# Ighv14-2 (Immunoglobulin heavy variable 14-2), Mus musculus

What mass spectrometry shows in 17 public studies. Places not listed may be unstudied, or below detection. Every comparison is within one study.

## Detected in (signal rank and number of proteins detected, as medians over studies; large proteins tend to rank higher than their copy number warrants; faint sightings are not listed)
- blood plasma — rank 180 of 700 (6 studies, 110 to 530)
- blood plasma (Mus musculus with Candida albicans) — rank 190 of 300 (1 study)
- cerebrospinal fluid — rank 540 of 1800 (1 study)
- feces (microbial community with Mus musculus) — rank 380 of 750 (1 study)
- thoracic aorta — rank 4000 of 7900 (1 study)
- spleen — rank 4200 of 8500 (2 studies, 3900 to 4400)
- heart — rank 3500 of 5700 (2 studies, 3300 to 3800)
- liver — rank 4100 of 6600 (2 studies, 3600 to 4500)
- testis — rank 5600 of 8600 (1 study)
- lung — rank 5400 of 7900 (1 study)

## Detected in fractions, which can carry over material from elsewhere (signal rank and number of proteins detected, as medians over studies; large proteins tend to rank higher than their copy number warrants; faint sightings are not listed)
- blood serum, VLDL — rank 120 of 960 (1 study)
- blood serum, chylomicrons — rank 78 of 320 (1 study)
- blood serum, depleted of abundant proteins — rank 120 of 570 (1 study)

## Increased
- 12 days after Trypanosoma brucei brucei infection vs before infection, in control Black mice [blood plasma of C57BL/6 (Black) mice]: 9.1× (n=3)
- 12 days after Trypanosoma brucei brucei infection vs before infection, in haptoglobin-knockout mice [blood plasma of haptoglobin-knockout mice]: 12× (n=3)
- hepatocyte Tsc1 knockout with RagA GTP vs wild type [livers of adult female mice after 24 h fasting]: 1.8× (n=4)
- 4 weeks vs 1 week of age [spleen of C57BL/6J mice]: quantified only in 4 weeks (n=10)
- 8 weeks vs 4 weeks of age [spleen of C57BL/6J mice]: 1.6× (n=10)